**Dmel\CG18528 RE57978p in Drosophila melanogaster [Q9VC87]**

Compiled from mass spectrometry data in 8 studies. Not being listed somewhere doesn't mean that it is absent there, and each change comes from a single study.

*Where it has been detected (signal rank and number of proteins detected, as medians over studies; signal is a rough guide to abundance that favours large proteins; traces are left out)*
• flight muscle	#1400 of 2200 (1 study)
• head	#2900 of 5800 (2 studies, 2700 to 3100)
• testis	#3200 of 5700 (1 study)
• S2R+ cells	#2900 of 4200 (1 study)
• prepupa	#3900 of 6900 (1 study)
• larva	#3500 of 5000 (1 study)

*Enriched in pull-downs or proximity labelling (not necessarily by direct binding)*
• anti-BRP immunoprecipitation vs IgG control [immunoprecipitates from synaptosome preparations of adult Drosophila melanogaster heads]: 8.9× (n=4)

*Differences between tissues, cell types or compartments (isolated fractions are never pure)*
• jump muscle vs flight muscle [Drosophila melanogaster]: 2.1× lower (n=2)